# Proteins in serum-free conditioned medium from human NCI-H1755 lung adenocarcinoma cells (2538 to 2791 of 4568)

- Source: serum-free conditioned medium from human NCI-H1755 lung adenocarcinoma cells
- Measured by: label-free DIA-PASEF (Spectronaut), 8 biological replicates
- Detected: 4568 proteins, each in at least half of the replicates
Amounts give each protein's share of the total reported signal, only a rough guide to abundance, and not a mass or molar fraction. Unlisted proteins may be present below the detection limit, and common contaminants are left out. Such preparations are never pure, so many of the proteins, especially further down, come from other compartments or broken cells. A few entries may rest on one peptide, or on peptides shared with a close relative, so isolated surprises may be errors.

rank	gene	description	abundance (ppm)	seen in	annotated in
2538	WDR33	pre-mRNA 3' end processing protein WDR33	33	8/8	nucleus
2539	HMOX1	Heme oxygenase 1	33	8/8	endoplasmic reticulum
2540	UTRN	Utrophin	33	8/8	postsynaptic cell membrane and cytoplasm
2541	CTSF	Cathepsin F	33	8/8	lysosome
2542	AP3S1	AP-3 complex subunit sigma-1	33	8/8	Golgi and cytoplasmic vesicle membrane
2543	PGAM5	Serine/threonine-protein phosphatase PGAM5, mitochondrial	33	8/8	mitochondrion
2544	STK4	Serine/threonine-protein kinase 4	33	8/8	cytoplasm and nucleus
2545	RBM26	RNA-binding protein 26	33	8/8	
2546	XPO5	Exportin-5	33	8/8	nucleus and cytoplasm
2547	MAP2K6	Dual specificity mitogen-activated protein kinase kinase 6	33	8/8	nucleus and cytoplasm
2548	TANK	TRAF family member-associated NF-kappa-B activator	33	6/8	cytoplasm
2549	FAT1	Protocadherin Fat 1	33	8/8	cell membrane and nucleus
2550	PI4K2A	Phosphatidylinositol 4-kinase type 2-alpha	33	8/8	Golgi and membrane raft
2551	CLN5	Bis(monoacylglycero)phosphate synthase CLN5	32	8/8	lysosome and membrane
2552	NHSL3	NHS-like protein 3	32	8/8	
2553	USP15	Ubiquitin carboxyl-terminal hydrolase 15	32	8/8	cytoplasm and nucleus
2554	FRG1	Protein FRG1	32	8/8	nucleus and cajal body
2555	CCDC97	Coiled-coil domain-containing protein 97	32	5/8	nucleus
2556	WRAP53	Telomerase Cajal body protein 1	32	8/8	nucleus and cajal body
2557	SCFD1	Sec1 family domain-containing protein 1	32	8/8	cytoplasm and endoplasmic reticulum
2558	OLFML2A	Olfactomedin-like protein 2A	32	8/8	secreted
2559	CD99L2	CD99 antigen-like protein 2	32	8/8	cell membrane and cell junction
2560	NRBP1	Nuclear receptor-binding protein	32	8/8	cytoplasm and cell cortex
2561	ACACA	Acetyl-CoA carboxylase 1	32	8/8	cytoplasm and cytosol
2562	XRCC1	DNA repair protein XRCC1	32	8/8	nucleus and chromosome
2563	LMO7	LIM domain only protein 7	32	8/8	
2564	DPCD	Protein DPCD	32	8/8	
2565	UBE2L6	Ubiquitin/ISG15-conjugating enzyme E2 L6	32	8/8	
2566	NAPG	Gamma-soluble NSF attachment protein	32	8/8	membrane and Golgi
2567	RIPK1	Receptor-interacting serine/threonine-protein kinase 1	32	8/8	cytoplasm and cell membrane
2568	GGA1	ADP-ribosylation factor-binding protein GGA1	32	8/8	Golgi and endosome membrane
2569	OTUD6B	Deubiquitinase OTUD6B	32	6/8	
2570	CKS2	Cyclin-dependent kinases regulatory subunit 2	32	8/8	
2571	CRIPT	Cysteine-rich PDZ-binding protein	32	4/8	cytoplasm and synapse
2572	LETM1	Mitochondrial proton/calcium exchanger protein	32	8/8	mitochondrion
2573	NADSYN1	Glutamine-dependent NAD(+) synthetase	32	8/8	
2574	NOL11	Nucleolar protein 11	32	6/8	nucleus and nucleolus
2575	PLCG1	1-phosphatidylinositol 4,5-bisphosphate phosphodiesterase gamma-1	32	8/8	cell projection and lamellipodium
2576	NCBP2	Nuclear cap-binding protein subunit 2	32	8/8	nucleus and cytoplasm
2577	FAF2	FAS-associated factor 2	32	8/8	cytoplasm and lipid droplet
2578	VPS36	Vacuolar protein-sorting-associated protein 36	32	7/8	cytoplasm and endosome
2579	EGFL7	Epidermal growth factor-like protein 7	32	8/8	secreted and extracellular space
2580	BABAM2	BRISC and BRCA1-A complex member 2	32	8/8	cytoplasm and nucleus
2581	UNC119B	Protein unc-119 homolog B	32	8/8	cell projection and cilium
2582	OSMR	Oncostatin-M-specific receptor subunit beta	32	8/8	membrane
2583	MAP1A	Microtubule-associated protein 1A	32	8/8	cytoplasm and cytoskeleton
2584	LAMA1	Laminin subunit alpha-1	32	6/8	secreted and extracellular space
2585	MRPS28	Small ribosomal subunit protein bS1m	32	6/8	mitochondrion
2586	CRISPLD2	Cysteine-rich secretory protein LCCL domain-containing 2	32	8/8	secreted
2587	PTGR2	Prostaglandin reductase 2	32	8/8	cytoplasm
2588	DMBT1	Scavenger receptor cysteine-rich domain-containing protein DMBT1	32	4/8	secreted
2589	CPD	Carboxypeptidase D	32	8/8	cell membrane
2590	EFNA1	Ephrin-A1	32	6/8	cell membrane and secreted
2591	NARS2	Asparaginyl-tRNA synthetase	32	7/8	mitochondrion
2592	F13A1	Coagulation factor XIII A chain	32	8/8	cytoplasm and secreted
2593	ASCC1	Activating signal cointegrator 1 complex subunit 1	32	8/8	nucleus
2594	TOX4	TOX high mobility group box family member 4	32	8/8	nucleus and chromosome
2595	OTULIN	Ubiquitin thioesterase otulin	32	8/8	cytoplasm
2596	KYAT3	Kynurenine--oxoglutarate transaminase 3	32	8/8	
2597	XYLB	Xylulose kinase	32	8/8	
2598	TMX1	Thioredoxin-related transmembrane protein 1	32	8/8	endoplasmic reticulum and mitochondrion
2599	ABCG2	Broad substrate specificity ATP-binding cassette transporter ABCG2	32	5/8	cell membrane and apical cell membrane
2600	FSTL4	Follistatin-related protein 4	32	5/8	secreted
2601	KIF2A	Kinesin-like protein KIF2A	31	8/8	cytoplasm and cytoskeleton
2602	ASPSCR1	Tether containing UBX domain for GLUT4	31	8/8	endomembrane system and endoplasmic reticulum
2603	DUSP23	Dual specificity protein phosphatase 23	31	8/8	cytoplasm and cytosol
2604	MPHOSPH8	M-phase phosphoprotein 8	31	7/8	nucleus and chromosome
2605	DNAJC7	DnaJ homolog subfamily C member 7	31	8/8	cytoplasm and nucleus
2606	JAG1	Protein jagged-1	31	7/8	membrane and cell membrane
2607	NELFB	Negative elongation factor B	31	8/8	nucleus
2608	GMPR2	GMP reductase 2	31	8/8	
2609	TPD52L1	Tumor protein D53	31	8/8	
2610	OGFOD1	Prolyl 3-hydroxylase OGFOD1	31	8/8	cytoplasm and nucleus
2611	COG2	Conserved oligomeric Golgi complex subunit 2	31	8/8	Golgi
2612	HACD3	Very-long-chain (3R)-3-hydroxyacyl-CoA dehydratase 3	31	8/8	endoplasmic reticulum
2613	ATP6V1D	V-type proton ATPase subunit D	31	8/8	membrane and cytoplasmic vesicle
2614	BNIP1	Vesicle transport protein SEC20	31	8/8	endoplasmic reticulum and mitochondrion
2615	PQBP1	Polyglutamine-binding protein 1	31	8/8	nucleus and cytoplasmic granule
2616	NEK9	Serine/threonine-protein kinase Nek9	31	8/8	cytoplasm and nucleus
2617	TLE3	Transducin-like enhancer protein 3	31	8/8	nucleus
2618	NUP58	Nucleoporin p58/p45	31	7/8	nucleus and nuclear pore complex
2619	PLEKHA5	Pleckstrin homology domain-containing family A member 5	31	8/8	cytoplasm
2620	NOSIP	Nitric oxide synthase-interacting protein	31	8/8	cytoplasm and nucleus
2621	MAPT	Microtubule-associated protein tau	31	8/8	cytoplasm and cytosol
2622	PSMG3	Proteasome assembly chaperone 3	31	8/8	
2623	ARB2A	Cotranscriptional regulator ARB2A	31	6/8	nucleus and cytoplasm
2624	TMED4	Transmembrane emp24 domain-containing protein 4	31	8/8	endoplasmic reticulum
2625	CADM4	Cell adhesion molecule 4	31	8/8	membrane
2626	WBP2	WW domain-binding protein 2	31	8/8	cytoplasm and nucleus
2627	SAR1B	Small COPII coat GTPase SAR1B	31	4/8	endoplasmic reticulum and Golgi
2628	CCDC22	Coiled-coil domain-containing protein 22	31	8/8	endosome and cytoplasm
2629	HTRA2	Serine protease HTRA2, mitochondrial	31	8/8	mitochondrion and endoplasmic reticulum
2630	PSIP1	PC4 and SFRS1-interacting protein	31	8/8	nucleus
2631	MRI1	Methylthioribose-1-phosphate isomerase	31	8/8	nucleus and cytoplasm
2632	NME7	Nucleoside diphosphate kinase homolog 7	31	8/8	cytoplasm and cytoskeleton
2633	GNAQ	Guanine nucleotide-binding protein G(q) subunit alpha	31	7/8	cell membrane and Golgi
2634	PRPSAP1	Phosphoribosyl pyrophosphate synthase-associated protein 1	31	8/8	
2635	WFS1	Wolframin	31	8/8	endoplasmic reticulum and cytoplasmic vesicle
2636	LRRC40	Leucine-rich repeat-containing protein 40	31	8/8	
2637	PCSK1N	ProSAAS	31	5/8	secreted and Golgi
2638	TFPI	Tissue factor pathway inhibitor	31	6/8	secreted and microsome membrane
2639	TBCE	Tubulin-specific chaperone E	31	8/8	cytoplasm and cytoskeleton
2640	STAG2	Cohesin subunit SA-2	31	8/8	nucleus and chromosome
2641	GIPC1	PDZ domain-containing protein GIPC1	31	8/8	cytoplasm and membrane
2642	DLG1	Disks large homolog 1	31	8/8	cell membrane and basolateral cell membrane
2643	TMBIM1	Protein lifeguard 3	31	7/8	membrane and lysosome
2644	SMPD1	Sphingomyelin phosphodiesterase	31	8/8	lysosome and lipid droplet
2645	RPRD1A	Regulation of nuclear pre-mRNA domain-containing protein 1A	31	8/8	nucleus
2646	AK6	Adenylate kinase isoenzyme 6	31	7/8	cytoplasm and nucleus
2647	PAWR	PRKC apoptosis WT1 regulator protein	31	8/8	cytoplasm and nucleus
2648	MRPL49	Large ribosomal subunit protein mL49	31	8/8	mitochondrion
2649	GNA13	Guanine nucleotide-binding protein subunit alpha-13	30	8/8	cell membrane and melanosome
2650	NIPSNAP1	Protein NipSnap homolog 1	30	8/8	mitochondrion
2651	POLR2H	DNA-directed RNA polymerases I, II, and III subunit RPABC3	30	8/8	nucleus and nucleolus
2652	LMCD1	LIM and cysteine-rich domains protein 1	30	7/8	cytoplasm and nucleus
2653	SNW1	SNW domain-containing protein 1	30	8/8	nucleus
2654	CTNNB1	Catenin beta-1	30	8/8	cytoplasm and nucleus
2655	LMAN1	Protein ERGIC-53	30	8/8	endoplasmic reticulum and Golgi
2656	STRN3	Striatin-3	30	8/8	cytoplasm and membrane
2657	UBE2C	Ubiquitin-conjugating enzyme E2 C	30	8/8	
2658	COG5	Conserved oligomeric Golgi complex subunit 5	30	8/8	cytoplasm and cytosol
2659	CDH1	Cadherin-1	30	8/8	cell junction and adherens junction
2660	GCNT1	Beta-1,3-galactosyl-O-glycosyl-glycoprotein beta-1,6-N-acetylglucosaminyltransferase	30	8/8	Golgi
2661	RNF40	E3 ubiquitin-protein ligase BRE1B	30	8/8	nucleus
2662	ZNF638	Zinc finger protein 638	30	8/8	nucleus
2663	SP100	Nuclear autoantigen Sp-100	30	8/8	nucleus and pml body
2664	EPHA2	Ephrin type-A receptor 2	30	8/8	cell membrane and cell projection
2665	ARSB	Arylsulfatase B	30	6/8	lysosome and cell surface
2666	REPS1	RalBP1-associated Eps domain-containing protein 1	30	8/8	membrane and clathrin-coated pit
2667	ACBD5	Acyl-CoA-binding domain-containing protein 5	30	7/8	peroxisome
2668	ELAC2	Zinc phosphodiesterase ELAC protein 2	30	8/8	mitochondrion and nucleus
2669	SCPEP1	Retinoid-inducible serine carboxypeptidase	30	8/8	secreted
2670	SPECC1L	Cytospin-A	30	8/8	cytoplasm and cytoskeleton
2671	COA6	Cytochrome c oxidase assembly factor 6 homolog	30	8/8	mitochondrion
2672	CMC4	Cx9C motif-containing protein 4	30	5/8	mitochondrion
2673	CD63	CD63 antigen	30	6/8	cell membrane and lysosome
2674	HARS2	Histidine--tRNA ligase, mitochondrial	30	7/8	mitochondrion
2675	PCBD2	Pterin-4-alpha-carbinolamine dehydratase 2	30	8/8	
2676	MKI67	Proliferation marker protein Ki-67	30	8/8	chromosome and nucleus
2677	PML	Protein PML	30	7/8	nucleus and nucleoplasm
2678	MRPS31	Small ribosomal subunit protein mS31	30	7/8	mitochondrion
2679	L1RE1	LINE-1 retrotransposable element ORF1 protein	30	8/8	nucleus and nucleolus
2680	PRKAB1	5'-AMP-activated protein kinase subunit beta-1	30	7/8	
2681	MECR	Enoyl-[acyl-carrier-protein] reductase, mitochondrial	30	8/8	mitochondrion and cytoplasm
2682	ROCK1	Rho-associated protein kinase 1	30	8/8	cytoplasm and cytoskeleton
2683	ATG7	Ubiquitin-like modifier-activating enzyme ATG7	30	8/8	cytoplasm and preautophagosomal structure
2684	FBXL18	F-box/LRR-repeat protein 18	30	8/8	
2685	SVIL	Supervillin	30	8/8	cell membrane and cytoplasm
2686	AKAP8	A-kinase anchor protein 8	30	8/8	nucleus and nucleolus
2687	CLEC11A	C-type lectin domain family 11 member A	30	6/8	cytoplasm and secreted
2688	NIPSNAP2	Protein NipSnap homolog 2	30	6/8	mitochondrion
2689	PPP4R3C	Protein PPP4R3C	30	5/8	
2690	VAMP3	Vesicle-associated membrane protein 3	29	8/8	early endosome membrane and recycling endosome membrane
2691	TNFRSF11B	Tumor necrosis factor receptor superfamily member 11B	29	8/8	secreted
2692	VWA1	von Willebrand factor A domain-containing protein 1	29	8/8	secreted and extracellular space
2693	TSG101	Tumor susceptibility gene 101 protein	29	8/8	cytoplasm and early endosome membrane
2694	PTGFRN	Prostaglandin F2 receptor negative regulator	29	7/8	endoplasmic reticulum and Golgi
2695	SNTB2	Beta-2-syntrophin	29	8/8	membrane and cytoplasmic vesicle
2696	SFSWAP	Splicing factor, suppressor of white-apricot homolog	29	8/8	nucleus
2697	AAMDC	Mth938 domain-containing protein	29	8/8	cytoplasm
2698	CRELD1	Protein disulfide isomerase CRELD1	29	5/8	membrane
2699	PPP4R3B	Serine/threonine-protein phosphatase 4 regulatory subunit 3B	29	8/8	cytoplasm and cytoskeleton
2700	TENM3	Teneurin-3	29	7/8	cell membrane and cell projection
2701	MYH14	Myosin-14	29	6/8	
2702	FAM114A1	Protein NOXP20	29	8/8	cytoplasm
2703	MSH2	DNA mismatch repair protein Msh2	29	8/8	nucleus and chromosome
2704	NSUN2	RNA cytosine C(5)-methyltransferase NSUN2	29	8/8	nucleus and nucleolus
2705	PYCR1	Pyrroline-5-carboxylate reductase 1, mitochondrial	29	8/8	mitochondrion
2706	EXOSC1	Exosome complex component CSL4	29	8/8	nucleus and nucleolus
2707	CBS	Cystathionine beta-synthase	29	7/8	cytoplasm and nucleus
2708	ALAD	Delta-aminolevulinic acid dehydratase	29	8/8	cytoplasm and cytosol
2709	CGAS	Cyclic GMP-AMP synthase	29	8/8	nucleus and chromosome
2710	TINAGL1	Tubulointerstitial nephritis antigen-like	29	8/8	secreted
2711	PRKAG1	5'-AMP-activated protein kinase subunit gamma-1	29	8/8	
2712	HPF1	Histone PARylation factor 1	29	8/8	chromosome and nucleus
2713	MRPL1	Large ribosomal subunit protein uL1m	29	8/8	mitochondrion
2714	IL6ST	Interleukin-6 receptor subunit beta	29	8/8	cell membrane and secreted
2715	CRK	Adapter molecule crk	29	8/8	cytoplasm and cell membrane
2716	ANGPTL4	Angiopoietin-related protein 4	29	8/8	secreted and extracellular space
2717	SMAD3	Mothers against decapentaplegic homolog 3	29	6/8	cytoplasm and nucleus
2718	ZC3HC1	Zinc finger C3HC-type protein 1	29	8/8	nucleus
2719	STXBP3	Syntaxin-binding protein 3	29	8/8	cytoplasm and cytosol
2720	IK	Protein Red	29	8/8	nucleus and nucleoplasm
2721	ABCC1	Multidrug resistance-associated protein 1	29	8/8	cell membrane and basolateral cell membrane
2722	CTPS2	CTP synthase 2	29	8/8	
2723	MECP2	Methyl-CpG-binding protein 2	29	8/8	nucleus
2724	SNCG	Gamma-synuclein	29	8/8	cytoplasm and perinuclear region
2725	FMC1	Protein FMC1 homolog	29	6/8	mitochondrion
2726	TRAPPC2L	Trafficking protein particle complex subunit 2-like protein	29	6/8	cytoplasm and perinuclear region
2727	CCDC93	Coiled-coil domain-containing protein 93	29	8/8	early endosome
2728	PALS2	Protein PALS2	29	8/8	membrane
2729	PTGES	Prostaglandin E synthase	29	4/8	membrane and cytoplasm
2730	LGALS8	Galectin-8	29	8/8	cytoplasmic vesicle and cytoplasm
2731	NECAP1	Adaptin ear-binding coat-associated protein 1	29	5/8	cytoplasmic vesicle and clathrin-coated vesicle membrane
2732	BCL10	B-cell lymphoma/leukemia 10	29	8/8	cytoplasm and perinuclear region
2733	ABRAXAS1	BRCA1-A complex subunit Abraxas 1	29	5/8	nucleus
2734	IGF2BP2	Insulin-like growth factor 2 mRNA-binding protein 2	29	8/8	nucleus and cytoplasm
2735	RBM22	Pre-mRNA-splicing factor RBM22	29	8/8	nucleus and cytoplasm
2736	SPART	Spartin	29	8/8	cytoplasm and midbody
2737	ALDH3A1	Aldehyde dehydrogenase, dimeric NADP-preferring	29	4/8	cytoplasm
2738	POLR1A	DNA-directed RNA polymerase I subunit RPA1	29	8/8	nucleus and nucleolus
2739	TMSB15A/TMSB15B	Thymosin beta-15A	29	6/8	cytoplasm and cytoskeleton
2740	COX17	Cytochrome c oxidase copper chaperone	29	7/8	mitochondrion and cytoplasm
2741	COX4I1	Cytochrome c oxidase subunit 4 isoform 1, mitochondrial	29	8/8	mitochondrion
2742	QSOX2	Sulfhydryl oxidase 2	29	8/8	membrane and secreted
2743	TNS3	Tensin-3	29	8/8	cell junction and focal adhesion
2744	UMPS	Uridine 5'-monophosphate synthase	29	8/8	
2745	STIM1	Stromal interaction molecule 1	29	8/8	cell membrane and endoplasmic reticulum
2746	PGM2L1	Glucose 1,6-bisphosphate synthase	29	7/8	cytoplasm and cytosol
2747	RBKS	Ribokinase	29	8/8	cytoplasm and nucleus
2748	COG4	Conserved oligomeric Golgi complex subunit 4	29	8/8	cytoplasm and cytosol
2749	RAP1GDS1	Rap1 GTPase-GDP dissociation stimulator 1	29	8/8	cytoplasm and cytosol
2750	STRN4	Striatin-4	29	8/8	cytoplasm
2751	POLDIP3	Polymerase delta-interacting protein 3	29	8/8	nucleus and cytoplasm
2752	HIKESHI	Protein Hikeshi	29	8/8	cytoplasm and cytosol
2753	SCAMP1	Secretory carrier-associated membrane protein 1	29	8/8	Golgi and recycling endosome membrane
2754	PLK1	Serine/threonine-protein kinase PLK1	28	8/8	nucleus and chromosome
2755	FMR1	Fragile X messenger ribonucleoprotein 1	28	8/8	cytoplasm and cytoplasmic ribonucleoprotein granule
2756	TMED8	Protein TMED8	28	8/8	
2757	UBA5	Ubiquitin-like modifier-activating enzyme 5	28	8/8	cytoplasm and nucleus
2758	PPP2R5E	Serine/threonine-protein phosphatase 2A 56 kDa regulatory subunit epsilon isoform	28	7/8	cytoplasm
2759	GCA	Grancalcin	28	7/8	cytoplasm and cytoplasmic granule membrane
2760	ELP3	Elongator complex protein 3	28	8/8	cytoplasm and nucleus
2761	RBM10	RNA-binding protein 10	28	8/8	nucleus
2762	CEP170	Centrosomal protein of 170 kDa	28	8/8	cytoplasm and cytoskeleton
2763	AP3M1	AP-3 complex subunit mu-1	28	8/8	Golgi and cytoplasmic vesicle membrane
2764	PTPRU	Receptor-type tyrosine-protein phosphatase U	28	8/8	cell junction and cell membrane
2765	STX6	Syntaxin-6	28	8/8	Golgi and recycling endosome membrane
2766	ZC3H14	Zinc finger CCCH domain-containing protein 14	28	8/8	nucleus and cytoplasm
2767	ARHGAP35	Rho GTPase-activating protein 35	28	8/8	cytoplasm and cytoskeleton
2768	INPPL1	Phosphatidylinositol 3,4,5-trisphosphate 5-phosphatase 2	28	8/8	cytoplasm and cytosol
2769	ABHD11	sn-1-specific diacylglycerol lipase ABHD11	28	8/8	mitochondrion
2770	PDS5A	Sister chromatid cohesion protein PDS5 homolog A	28	8/8	nucleus
2771	MIA3	Transport and Golgi organization protein 1 homolog	28	8/8	endoplasmic reticulum
2772	STAG1	Cohesin subunit SA-1	28	8/8	nucleus and chromosome
2773	KIF2C	Kinesin-like protein KIF2C	28	8/8	cytoplasm and cytoskeleton
2774	ISCA1	Iron-sulfur cluster assembly 1 homolog, mitochondrial	28	8/8	mitochondrion
2775	NCAPH	Condensin complex subunit 2	28	8/8	nucleus and cytoplasm
2776	KIAA0319	Dyslexia-associated protein KIAA0319	28	8/8	cell membrane and early endosome membrane
2777	PPT2	Lysosomal thioesterase PPT2	28	5/8	lysosome
2778	ATP6V1H	V-type proton ATPase subunit H	28	8/8	cytoplasmic vesicle and clathrin-coated vesicle membrane
2779	AVL9	Late secretory pathway protein AVL9 homolog	28	7/8	recycling endosome and membrane
2780	HDAC4	Histone deacetylase 4	28	8/8	nucleus and cytoplasm
2781	NCSTN	Nicastrin	28	8/8	membrane and cytoplasmic vesicle membrane
2782	THYN1	Thymocyte nuclear protein 1	28	8/8	nucleus
2783	RNASE4	Ribonuclease 4	28	8/8	secreted
2784	DDX10	Probable ATP-dependent RNA helicase DDX10	28	7/8	cytoplasm and nucleus
2785	CILP2	Cartilage intermediate layer protein 2	28	8/8	secreted and extracellular space
2786	ATP5F1C	ATP synthase F(1) complex subunit gamma, mitochondrial	28	8/8	mitochondrion
2787	AGO2	Protein argonaute-2	28	8/8	cytoplasm and p-body
2788	POLR2I	DNA-directed RNA polymerase II subunit RPB9	28	4/8	nucleus and nucleolus
2789	LAGE3	EKC/KEOPS complex subunit LAGE3	28	5/8	cytoplasm and nucleus
2790	SGTB	Small glutamine-rich tetratricopeptide repeat-containing protein beta	28	8/8	
2791	QTRT2	Queuine tRNA-ribosyltransferase accessory subunit 2	28	8/8	cytoplasm and mitochondrion